**Oryza sativa SPS2 (Probable sucrose-phosphate synthase 2)**

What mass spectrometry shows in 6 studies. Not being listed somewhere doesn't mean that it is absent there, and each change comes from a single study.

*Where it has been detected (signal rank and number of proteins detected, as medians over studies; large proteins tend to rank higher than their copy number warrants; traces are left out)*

leaf (Oryza sativa with Magnaporthe oryzae) — rank 460 of 2300 (1 study)
anther — rank 500 of 1700 (1 study)
leaf — rank 1200 of 6200 (5 studies, 420 to 3400)
seed — rank 2400 of 6000 (1 study)